## Narciclasine versus vehicle in human HMC3 microglial cells (rows 1–429 of 2145)

Human HMC3 microglial cells were treated with narciclasine or with DMSO vehicle for 24 hours. Narciclasine is an Amaryllidaceae alkaloid that binds the large ribosomal subunit and blocks translation elongation. Proteins with high turnover or continuous secretion are therefore expected to fall faster than stable ones.

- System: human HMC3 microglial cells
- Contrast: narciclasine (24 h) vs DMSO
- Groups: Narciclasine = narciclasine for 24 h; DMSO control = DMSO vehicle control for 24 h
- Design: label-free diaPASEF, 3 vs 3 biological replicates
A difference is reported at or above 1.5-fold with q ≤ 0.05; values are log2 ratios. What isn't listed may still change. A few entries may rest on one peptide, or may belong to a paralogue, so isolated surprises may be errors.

Of 7898 proteins tested, 906 were higher and 1239 lower in “Narciclasine” than in “DMSO control”.

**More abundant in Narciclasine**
- ATF3 — +4.3, 3/3 agree, q=1e-05
- FAM200B — +3.3, 3/3 agree, q=0.004
- SEMA3F — +2.5, 2/2 agree, q=0.001
- BMPER — +2.3, 3/3 agree, q=0.006
- ALPL — +2.2, 3/3 agree, q=0.001
- HYI — +2.1, 3/3 agree, q=0.002
- ZNF865 — +2.1, 3/3 agree, q=0.01
- FGF5 — +2.0, 3/3 agree, q=0.03
- H2BC5 — +1.9, 3/3 agree, q=0.004
- AEN — +1.9, 3/3 agree, q=0.005
- MAFF — +1.9, 3/3 agree, q=2e-05
- TMCC3 — +1.9, 3/3 agree, q=0.001
- OXLD1 — +1.9, 3/3 agree, q=0.04
- EML3 — +1.9, 3/3 agree, q=0.005
- NDUFC1 — +1.8, 3/3 agree, q=0.02
- CXorf38 — +1.8, 3/3 agree, q=0.02
- MFAP3 — +1.8, 3/3 agree, q=0.001
- HBEGF — +1.8, 3/3 agree, q=0.0002
- RASSF1 — +1.7, 3/3 agree, q=0.0001
- VMA21 — +1.7, 3/3 agree, q=6e-05
- TRIM58 — +1.7, 3/3 agree, q=0.02
- ADIPOR1 — +1.7, 3/3 agree, q=0.0008
- SMDT1 — +1.7, 3/3 agree, q=6e-05
- CDCA5 — +1.7, 3/3 agree, q=7e-06
- SDHAF4 — +1.7, 3/3 agree, q=0.01
- R3HDM4 — +1.7, 3/3 agree, q=0.0003
- MT-CO3 — +1.6, 3/3 agree, q=0.0001
- TMEM106C — +1.6, 3/3 agree, q=0.02
- UQCR11 — +1.6, 3/3 agree, q=0.007
- ALDH2/ALDH1B1/ALDH1A3 — +1.6, 3/3 agree, q=6e-05
- NGFR — +1.6, 3/3 agree, q=0.03
- POLG2 — +1.6, 3/3 agree, q=0.0006
- MRM2 — +1.5, 3/3 agree, q=0.0006
- BCL2 — +1.5, 3/3 agree, q=0.01
- TMEM40 — +1.5, 3/3 agree, q=1e-05
- DNLZ — +1.5, 3/3 agree, q=0.0002
- RND3 — +1.5, 3/3 agree, q=3e-05
- SLC36A4 — +1.5, 3/3 agree, q=0.02
- CDH6 — +1.5, 3/3 agree, q=0.008
- CLN6 — +1.5, 3/3 agree, q=0.0005
- MT-ATP6 — +1.5, 3/3 agree, q=0.009
- CHCHD7 — +1.5, 3/3 agree, q=0.005
- MAFG/MAFK — +1.5, 3/3 agree, q=3e-05
- PSG1 — +1.5, 3/3 agree, q=0.02
- RELT — +1.4, 3/3 agree, q=0.002
- MARCHF7 — +1.4, 3/3 agree, q=0.0005
- HIC1 — +1.4, 3/3 agree, q=0.0007
- MOSPD1 — +1.4, 3/3 agree, q=0.02
- CD274 — +1.4, 3/3 agree, q=1e-05
- SLC41A1 — +1.4, 3/3 agree, q=0.03
- SEC61G — +1.4, 3/3 agree, q=0.001
- SLC6A8 — +1.4, 3/3 agree, q=0.002
- ZBTB24 — +1.4, 3/3 agree, q=0.03
- TMEM268 — +1.4, 3/3 agree, q=0.008
- HSCB — +1.4, 3/3 agree, q=4e-05
- SPRY4 — +1.3, 3/3 agree, q=0.005
- BSCL2 — +1.3, 3/3 agree, q=0.0008
- PPM1D — +1.3, 3/3 agree, q=0.0006
- COX19 — +1.3, 3/3 agree, q=2e-05
- DMAC2L — +1.3, 3/3 agree, q=3e-05
- GATA6 — +1.3, 3/3 agree, q=0.04
- MAFK — +1.3, 3/3 agree, q=0.01
- CHRNA5 — +1.3, 3/3 agree, q=0.04
- FITM2 — +1.3, 3/3 agree, q=0.01
- EURL — +1.3, 3/3 agree, q=0.003
- DBF4 — +1.3, 3/3 agree, q=0.004
- SMIM11 — +1.3, 3/3 agree, q=0.005
- SLC25A25 — +1.3, 3/3 agree, q=0.0009
- TIMM9 — +1.3, 3/3 agree, q=5e-06
- MRM1 — +1.2, 3/3 agree, q=2e-05
- CHCHD4 — +1.2, 3/3 agree, q=0.0001
- MCM10 — +1.2, 3/3 agree, q=0.0002
- FAHD2A — +1.2, 3/3 agree, q=4e-05
- CENPA — +1.2, 3/3 agree, q=0.001
- LAMTOR4 — +1.2, 3/3 agree, q=0.0002
- SLC35A2 — +1.2, 3/3 agree, q=0.002
- FOSB — +1.2, 3/3 agree, q=0.009
- SPRYD4 — +1.2, 3/3 agree, q=0.0002
- EVA1A — +1.2, 3/3 agree, q=0.0007
- SPINDOC — +1.2, 3/3 agree, q=0.0001
- KRTCAP2 — +1.2, 3/3 agree, q=0.002
- ECI1 — +1.2, 3/3 agree, q=4e-05
- ANKRD13D/ANKRD13A — +1.2, 3/3 agree, q=0.006
- ADAMTS1 — +1.2, 3/3 agree, q=0.0002
- THEM4 — +1.2, 3/3 agree, q=0.01
- MRPS33 — +1.2, 3/3 agree, q=0.0004
- FBLL1/FBL — +1.2, 3/3 agree, q=4e-05
- GLRX2 — +1.2, 3/3 agree, q=0.002
- GRPEL2 — +1.2, 3/3 agree, q=4e-05
- PHETA1 — +1.2, 3/3 agree, q=0.04
- TRMU — +1.1, 3/3 agree, q=8e-05
- ACOT13 — +1.1, 3/3 agree, q=3e-05
- FUT10 — +1.1, 3/3 agree, q=0.009
- GAR1 — +1.1, 3/3 agree, q=7e-05
- GTPBP3 — +1.1, 3/3 agree, q=0.0004
- NDUFAF5 — +1.1, 3/3 agree, q=0.001
- GZF1 — +1.1, 3/3 agree, q=0.007
- SETD9 — +1.1, 3/3 agree, q=0.004
- ZNF581 — +1.1, 3/3 agree, q=0.009
- ECHDC1 — +1.1, 3/3 agree, q=3e-05
- SURF6 — +1.1, 3/3 agree, q=0.0006
- PLA2G12A — +1.1, 3/3 agree, q=0.001
- GRB7 — +1.1, 3/3 agree, q=0.01
- TRMT10C — +1.1, 3/3 agree, q=3e-05
- DYNLL2 — +1.1, 3/3 agree, q=0.01
- TXNL4A — +1.1, 3/3 agree, q=0.001
- RAB13/RAB15/RAB8A/… — +1.1, 3/3 agree, q=8e-05
- TNFRSF12A — +1.1, 3/3 agree, q=0.0002
- ZNF668 — +1.1, 3/3 agree, q=0.007
- MT-ND4 — +1.1, 3/3 agree, q=0.0005
- JUN — +1.1, 3/3 agree, q=1e-05
- ABHD5 — +1.1, 3/3 agree, q=0.0004
- TMCC2 — +1.1, 3/3 agree, q=0.004
- TSPAN5 — +1.1, 3/3 agree, q=0.02
- ZNF787 — +1.1, 3/3 agree, q=0.002
- HDHD3 — +1.1, 3/3 agree, q=0.0002
- HMGCL — +1.1, 3/3 agree, q=0.0005
- SIRT6 — +1.1, 3/3 agree, q=0.0005
- FAS — +1.1, 3/3 agree, q=0.002
- YBEY — +1.1, 3/3 agree, q=0.009
- B3GALNT2 — +1.1, 3/3 agree, q=0.01
- AKAP12 — +1.1, 3/3 agree, q=6e-05
- ZBTB9 — +1.1, 3/3 agree, q=0.0003
- PDP1 — +1.1, 3/3 agree, q=2e-05
- ZNF579 — +1.1, 3/3 agree, q=0.0009
- PHAF1 — +1.1, 3/3 agree, q=0.006
- CTDNEP1 — +1.1, 3/3 agree, q=0.004
- SLC35C2 — +1.1, 3/3 agree, q=0.002
- METAP1D — +1.1, 3/3 agree, q=0.001
- PPIF — +1.1, 3/3 agree, q=3e-05
- OXCT1 — +1.1, 3/3 agree, q=3e-05
- SMIM29 — +1.0, 3/3 agree, q=0.008
- RFNG — +1.0, 3/3 agree, q=0.02
- IDH3B — +1.0, 3/3 agree, q=2e-05
- YRDC — +1.0, 3/3 agree, q=0.0008
- PDCD2 — +1.0, 3/3 agree, q=0.03
- SGO1 — +1.0, 3/3 agree, q=0.002
- SUCLG1 — +1.0, 3/3 agree, q=3e-05
- ACAD8 — +1.0, 3/3 agree, q=0.0002
- MRRF — +1.0, 3/3 agree, q=3e-05
- EFNB2 — +1.0, 3/3 agree, q=0.007
- TMEM97 — +1.0, 3/3 agree, q=0.0005
- CYB5D2 — +1.0, 3/3 agree, q=0.02
- NOL12 — +1.0, 3/3 agree, q=0.003
- MRPL33 — +1.0, 3/3 agree, q=0.0002
- FAHD1 — +1.0, 3/3 agree, q=6e-05
- CCDC86 — +1.0, 3/3 agree, q=0.0004
- L2HGDH — +1.0, 3/3 agree, q=0.0001
- SPRYD7 — +1.0, 3/3 agree, q=0.0002
- MCEE — +1.0, 3/3 agree, q=0.002
- VKORC1L1 — +1.0, 3/3 agree, q=0.0005
- MARS2 — +1.0, 3/3 agree, q=0.002
- ISOC2 — +1.0, 3/3 agree, q=9e-05
- DGKE — +1.0, 3/3 agree, q=0.0002
- SHISA2 — +1.0, 3/3 agree, q=0.006
- CDS2 — +1.0, 3/3 agree, q=0.003
- BRI3BP — +1.0, 3/3 agree, q=0.0003
- PNPLA4 — +1.0, 3/3 agree, q=0.002
- ADNP2 — +1.0, 3/3 agree, q=0.005
- TRIM59 — +1.0, 3/3 agree, q=0.0002
- CKAP2 — +1.0, 3/3 agree, q=0.0002
- SUPV3L1 — +1.0, 3/3 agree, q=4e-05
- MRPL45 — +1.0, 3/3 agree, q=0.0002
- TFAM — +1.0, 3/3 agree, q=2e-05
- TBRG1 — +1.0, 3/3 agree, q=0.02
- MRPS24 — +1.0, 3/3 agree, q=0.004
- IVD — +1.0, 3/3 agree, q=9e-05
- TMEM201 — +1.0, 3/3 agree, q=0.0001
- FGF2 — +1.0, 3/3 agree, q=0.0002
- TMEM79 — +1.0, 3/3 agree, q=0.02
- TMEM115 — +1.0, 3/3 agree, q=0.01
- HIBCH — +1.0, 3/3 agree, q=4e-05
- CREB3 — +1.0, 3/3 agree, q=0.01
- ZSCAN21 — +1.0, 3/3 agree, q=0.01
- SLC30A1 — +1.0, 3/3 agree, q=0.0003
- RCC1 — +1.0, 3/3 agree, q=1e-05
- OGDHL — +1.0, 3/3 agree, q=0.04
- ATP1A2 — +1.0, 3/3 agree, q=0.002
- SARS2 — +1.0, 3/3 agree, q=0.0001
- NIPSNAP3A — +1.0, 3/3 agree, q=7e-05
- RAB32 — +1.0, 3/3 agree, q=4e-05
- TOR1A — +1.0, 3/3 agree, q=4e-05
- RRS1 — +1.0, 3/3 agree, q=0.0003
- RAB5A/RAB5C/RAB5B — +1.0, 3/3 agree, q=0.0001
- TACO1 — +1.0, 3/3 agree, q=5e-05
- SORBS2 — +1.0, 3/3 agree, q=0.01
- PSD3 — +1.0, 3/3 agree, q=0.002
- RBM22 — +1.0, 3/3 agree, q=7e-05
- RAB11B — +1.0, 3/3 agree, q=0.0002
- NLN — +1.0, 3/3 agree, q=0.0001
- HDAC3/HDAC1/HDAC2 — +1.0, 3/3 agree, q=0.01
- GOLGA3 — +0.9, 3/3 agree, q=8e-05
- KDSR — +0.9, 3/3 agree, q=0.001
- NT5E — +0.9, 3/3 agree, q=8e-05
- SOD2 — +0.9, 3/3 agree, q=3e-05
- MICALL2/MICALL1 — +0.9, 3/3 agree, q=0.02

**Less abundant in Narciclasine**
- COL1A2 — -4.9, 3/3 agree, q=3e-08
- PDCD4 — -4.3, 3/3 agree, q=3e-07
- COL5A1 — -3.6, 3/3 agree, q=7e-06
- COL1A1 — -3.5, 3/3 agree, q=3e-08
- AHCYL2 — -3.5, 2/2 agree, q=0.001
- COL18A1 — -3.3, 3/3 agree, q=5e-08
- SPARC — -3.2, 3/3 agree, q=3e-08
- COL11A1 — -3.2, 3/3 agree, q=2e-06
- COL5A2 — -3.0, 3/3 agree, q=7e-07
- CCN2 — -3.0, 3/3 agree, q=5e-07
- DAP — -2.8, 3/3 agree, q=5e-06
- FADS2 — -2.8, 3/3 agree, q=3e-05
- TSEN34 — -2.8, 3/3 agree, q=0.001
- DKK3 — -2.7, 3/3 agree, q=6e-06
- PSRC1 — -2.6, 3/3 agree, q=6e-05
- TMEM59 — -2.5, 3/3 agree, q=0.0001
- NCOA1 — -2.5, 2/2 agree, q=0.0008
- LRRC3 — -2.5, 3/3 agree, q=0.001
- ATF6B — -2.4, 3/3 agree, q=7e-05
- TCAF1 — -2.4, 3/3 agree, q=0.0003
- PNMA2 — -2.4, 3/3 agree, q=0.0001
- TTC3 — -2.3, 2/2 agree, q=0.002
- L1CAM — -2.3, 3/3 agree, q=4e-07
- ZZEF1 — -2.3, 2/2 agree, q=0.02
- CPA4 — -2.3, 3/3 agree, q=5e-06
- DNAJC15 — -2.3, 3/3 agree, q=0.0002
- SDHAF2 — -2.3, 3/3 agree, q=6e-06
- MYRF — -2.3, 2/2 agree, q=0.002
- PJA2 — -2.3, 3/3 agree, q=0.001
- TIMP2 — -2.2, 3/3 agree, q=5e-06
- ACTG1 — -2.2, 3/3 agree, q=4e-05
- WDTC1 — -2.2, 3/3 agree, q=0.006
- PCM1 — -2.2, 3/3 agree, q=2e-06
- ZFAT — -2.2, 2/2 agree, q=0.04
- FSTL1 — -2.2, 3/3 agree, q=1e-06
- CCDC80 — -2.2, 2/2 agree, q=0.0005
- ISG20 — -2.2, 3/3 agree, q=0.006
- ZHX2 — -2.2, 3/3 agree, q=0.03
- ITM2C — -2.1, 3/3 agree, q=1e-05
- MATN2 — -2.1, 3/3 agree, q=0.0006
- CCN1 — -2.1, 3/3 agree, q=1e-05
- PTPRS — -2.1, 3/3 agree, q=0.002
- MEX3C — -2.1, 2/2 agree, q=0.008
- LOXL2 — -2.1, 3/3 agree, q=7e-07
- MEGF6 — -2.1, 2/2 agree, q=0.01
- CXXC5 — -2.1, 3/3 agree, q=0.006
- LOX — -2.0, 3/3 agree, q=4e-07
- NPPB — -2.0, 3/3 agree, q=0.001
- APP — -2.0, 3/3 agree, q=2e-06
- SVBP — -2.0, 2/2 agree, q=0.003
- COL6A1 — -2.0, 3/3 agree, q=2e-06
- TSPYL1 — -2.0, 3/3 agree, q=3e-05
- DUSP14 — -1.9, 2/2 agree, q=0.002
- FAM193A — -1.9, 3/3 agree, q=0.009
- PKN3 — -1.9, 3/3 agree, q=0.0002
- C2CD3 — -1.9, 3/3 agree, q=0.001
- HSPG2 — -1.9, 3/3 agree, q=9e-05
- SLF1 — -1.9, 3/3 agree, q=0.005
- PCDHGC3/PCDHGA11 — -1.9, 3/3 agree, q=8e-05
- FBXO7 — -1.9, 3/3 agree, q=0.003
- GJA1 — -1.9, 3/3 agree, q=1e-05
- TRIM37 — -1.9, 3/3 agree, q=0.003
- BMPR1B — -1.9, 2/2 agree, q=0.006
- ARG1 — -1.9, 2/2 agree, q=0.05
- WDR54 — -1.8, 3/3 agree, q=0.0002
- MLH1 — -1.8, 3/3 agree, q=0.001
- NLRP1 — -1.8, 3/3 agree, q=0.01
- ATF7IP — -1.8, 3/3 agree, q=0.007
- EDIL3 — -1.8, 3/3 agree, q=3e-05
- ANTKMT — -1.8, 3/3 agree, q=0.0005
- PARP4 — -1.8, 3/3 agree, q=0.0002
- DERPC — -1.8, 3/3 agree, q=0.0001
- CDT1 — -1.8, 3/3 agree, q=0.01
- IGFBP7 — -1.8, 3/3 agree, q=6e-06
- UBE2W — -1.8, 2/2 agree, q=0.003
- MAGED1 — -1.8, 3/3 agree, q=0.0002
- AK5 — -1.8, 3/3 agree, q=0.05
- EAPP — -1.8, 3/3 agree, q=0.01
- PTPRF — -1.8, 3/3 agree, q=4e-05
- MXRA8 — -1.8, 3/3 agree, q=0.0001
- ADAMTSL4 — -1.8, 3/3 agree, q=0.006
- TLE4 — -1.8, 3/3 agree, q=0.006
- TBC1D22B — -1.8, 2/2 agree, q=0.05
- ADAMTS2 — -1.8, 3/3 agree, q=0.0004
- PCDHGA11 — -1.8, 3/3 agree, q=0.01
- TLK1 — -1.7, 3/3 agree, q=0.02
- NACC1 — -1.7, 3/3 agree, q=0.0008
- GALT — -1.7, 2/2 agree, q=0.004
- KDM3A — -1.7, 3/3 agree, q=0.0001
- KNL1 — -1.7, 3/3 agree, q=0.002
- MTSS2 — -1.7, 3/3 agree, q=0.004
- KIAA0586 — -1.7, 2/2 agree, q=0.01
- FAM210B — -1.7, 3/3 agree, q=0.0008
- JRK — -1.7, 3/3 agree, q=0.002
- RHOBTB3 — -1.7, 3/3 agree, q=0.0007
- LAMB2 — -1.7, 3/3 agree, q=3e-05
- WDR62 — -1.7, 3/3 agree, q=0.002
- NQO1 — -1.7, 3/3 agree, q=0.006
- TMEM9B/TMEM9 — -1.7, 3/3 agree, q=0.001
- SKP2 — -1.7, 3/3 agree, q=0.0001
- ALKBH7 — -1.7, 3/3 agree, q=0.001
- SALL2 — -1.7, 3/3 agree, q=0.003
- CEP131 — -1.7, 3/3 agree, q=5e-06
- FNIP1 — -1.7, 2/2 agree, q=0.03
- SRGN — -1.7, 3/3 agree, q=0.0001
- MT1F — -1.7, 3/3 agree, q=0.008
- UBR5 — -1.7, 3/3 agree, q=0.003
- ATN1 — -1.7, 3/3 agree, q=0.002
- HIF1AN — -1.7, 3/3 agree, q=0.0003
- GNG11 — -1.7, 3/3 agree, q=0.001
- TNFRSF10D — -1.6, 3/3 agree, q=0.0003
- MDK — -1.6, 2/2 agree, q=0.002
- GDF6 — -1.6, 3/3 agree, q=0.002
- RASA4B/RASA4 — -1.6, 3/3 agree, q=0.005
- AMY2A — -1.6, 2/2 agree, q=0.03
- QRICH1 — -1.6, 3/3 agree, q=0.003
- QSOX1 — -1.6, 3/3 agree, q=0.0002
- CST3 — -1.6, 3/3 agree, q=0.0003
- EYA3 — -1.6, 3/3 agree, q=0.008
- BMPR1A — -1.6, 3/3 agree, q=0.001
- CDCA7 — -1.6, 3/3 agree, q=0.0003
- TCEAL4 — -1.6, 3/3 agree, q=0.0001
- MLLT3 — -1.6, 3/3 agree, q=0.02
- PRR36 — -1.6, 3/3 agree, q=0.006
- KIFAP3 — -1.6, 3/3 agree, q=0.01
- KREMEN2 — -1.6, 3/3 agree, q=0.0002
- ZNF444 — -1.6, 3/3 agree, q=0.002
- AGRN — -1.6, 3/3 agree, q=3e-05
- ATXN7L3B — -1.6, 3/3 agree, q=0.01
- PPARD — -1.6, 2/2 agree, q=0.02
- RPS6KA5 — -1.6, 3/3 agree, q=0.01
- HMCES — -1.6, 3/3 agree, q=0.003
- GOLPH3L — -1.6, 3/3 agree, q=4e-05
- MED21 — -1.6, 3/3 agree, q=0.0008
- DCAF6 — -1.6, 3/3 agree, q=0.02
- DTL — -1.5, 3/3 agree, q=0.02
- KLHL9 — -1.5, 2/2 agree, q=0.001
- RNF115 — -1.5, 3/3 agree, q=0.02
- KIFC3 — -1.5, 3/3 agree, q=0.003
- TIMP1 — -1.5, 3/3 agree, q=6e-05
- REST — -1.5, 3/3 agree, q=0.006
- JAK1 — -1.5, 3/3 agree, q=2e-05
- VPS37C — -1.5, 3/3 agree, q=0.0003
- MATN3 — -1.5, 2/2 agree, q=0.01
- TENM2 — -1.5, 3/3 agree, q=6e-05
- TGFBI — -1.5, 3/3 agree, q=2e-05
- LOXL3 — -1.5, 3/3 agree, q=8e-05
- ITGB8 — -1.5, 3/3 agree, q=0.008
- THADA — -1.5, 2/2 agree, q=0.02
- GPBP1L1 — -1.5, 3/3 agree, q=0.003
- PDGFRB — -1.5, 3/3 agree, q=7e-06
- VWA1 — -1.5, 3/3 agree, q=0.002
- COL12A1 — -1.5, 3/3 agree, q=2e-05
- KISS1 — -1.5, 3/3 agree, q=0.0005
- HIGD2A — -1.5, 3/3 agree, q=0.0003
- CDC42EP3 — -1.5, 3/3 agree, q=5e-05
- NBPF19 — -1.5, 2/2 agree, q=0.009
- GPBP1 — -1.5, 3/3 agree, q=0.002
- LIMK2 — -1.5, 3/3 agree, q=0.008
- AHCYL1/AHCYL2 — -1.5, 3/3 agree, q=4e-05
- ASB3 — -1.5, 3/3 agree, q=0.0008
- NOTCH3 — -1.5, 3/3 agree, q=0.003
- FN1 — -1.4, 3/3 agree, q=3e-06
- SPC24 — -1.4, 3/3 agree, q=9e-05
- CDK13/CDK12 — -1.4, 3/3 agree, q=0.001
- CLIC3 — -1.4, 2/2 agree, q=0.01
- PYGO2 — -1.4, 3/3 agree, q=0.01
- IRF2BP2 — -1.4, 3/3 agree, q=0.004
- MAGED4/MAGED1 — -1.4, 3/3 agree, q=0.04
- SPINT1 — -1.4, 3/3 agree, q=4e-05
- CCDC77 — -1.4, 3/3 agree, q=0.003
- CSPP1 — -1.4, 3/3 agree, q=0.004
- MEA1 — -1.4, 3/3 agree, q=6e-05
- GRB2 — -1.4, 3/3 agree, q=1e-05
- NDFIP2 — -1.4, 3/3 agree, q=0.001
- ASPHD1 — -1.4, 3/3 agree, q=0.01
- NPEPL1 — -1.4, 3/3 agree, q=0.005
- F8 — -1.4, 2/2 agree, q=4e-05
- PWWP3A — -1.4, 3/3 agree, q=0.01
- EDRF1 — -1.4, 3/3 agree, q=0.001
- SS18L2 — -1.4, 3/3 agree, q=0.001
- TFAP4 — -1.4, 3/3 agree, q=0.0004
- WNT5A/WNT5B — -1.4, 3/3 agree, q=0.0007
- ZNF618 — -1.4, 3/3 agree, q=0.04
- PRMT9 — -1.4, 3/3 agree, q=0.01
- BGN — -1.4, 3/3 agree, q=0.0001
- UBE4B — -1.4, 3/3 agree, q=0.001
- RBPMS2/RBPMS — -1.4, 3/3 agree, q=0.0004
- CERCAM — -1.4, 3/3 agree, q=0.0002
- EFEMP2 — -1.4, 3/3 agree, q=0.0007
- DCAF8 — -1.4, 3/3 agree, q=0.0002
- HERPUD1 — -1.4, 3/3 agree, q=0.005
- FIRRM — -1.4, 3/3 agree, q=0.008
- DCAF16 — -1.4, 3/3 agree, q=0.002
- KLC3/KLC4 — -1.4, 3/3 agree, q=0.01
- RNF166 — -1.4, 3/3 agree, q=0.04
- RPL36AL — -1.4, 3/3 agree, q=0.002

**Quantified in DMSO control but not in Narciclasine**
- UVRAG — 3/3 replicates
- KCNJ8 — 3/3 replicates
- ZFAND6 — 3/3 replicates
- COL4A5 — 3/3 replicates
- CCDC61 — 3/3 replicates
- BHLHE40 — 3/3 replicates
- NRSN2 — 3/3 replicates
- KLHL12 — 3/3 replicates
- CUEDC2 — 3/3 replicates
- IGFBP3 — 3/3 replicates
- RNF145 — 3/3 replicates
- TPGS1 — 3/3 replicates
- BCL6 — 3/3 replicates
- ZNF395 — 3/3 replicates
- ASIC1 — 3/3 replicates
- IGFBPL1 — 3/3 replicates
- KLF13 — 3/3 replicates
- MMACHC — 3/3 replicates
- STMN3 — 3/3 replicates
- SPPL3 — 3/3 replicates
- ENC1 — 3/3 replicates
- FAM204A — 3/3 replicates
- HBP1 — 3/3 replicates
- ID3 — 3/3 replicates
- CLEC3B — 3/3 replicates
- TRIM8 — 3/3 replicates
- FAM110A — 3/3 replicates
- RSRP1 — 3/3 replicates
- MPLKIP — 3/3 replicates
- APBA2 — 3/3 replicates
- CCNE1 — 3/3 replicates
- INAFM2 — 3/3 replicates
- KCTD2 — 3/3 replicates
- ID1 — 3/3 replicates
- PMS2 — 3/3 replicates
- AFF3 — 3/3 replicates

Extracellular-matrix components are prominent among the most strongly reduced proteins: collagens I, V, XI and XVIII, SPARC and CCN2. This is consistent with reduced synthesis of actively secreted proteins. ATF3 is the most strongly increased protein.